## CM-LOX1 (Lipoxygenase 7, chloroplastic), Oryza sativa [P38419]

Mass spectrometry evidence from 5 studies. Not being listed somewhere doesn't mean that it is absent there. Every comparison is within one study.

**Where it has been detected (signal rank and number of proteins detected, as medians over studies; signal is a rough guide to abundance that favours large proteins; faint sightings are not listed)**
* seedling  no. 260 of 4200 (1 study)
* leaf (Oryza sativa with Magnaporthe oryzae)  no. 350 of 2300 (1 study)
* leaf  no. 1200 of 4500 (4 studies, 840 to 1600)